== Calpain 8 (CAPN8), Sus scrofa ==

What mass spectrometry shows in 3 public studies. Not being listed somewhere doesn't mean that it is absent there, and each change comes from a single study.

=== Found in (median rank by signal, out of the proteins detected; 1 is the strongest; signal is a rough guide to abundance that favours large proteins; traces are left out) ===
- stomach pylorus; no. 510 of 3000 (1 study)
- stomach fundus; no. 510 of 2400 (1 study)
- airway leukocytes; no. 1400 of 2400 (1 study)
- lung lower lobe; no. 1800 of 3200 (1 study)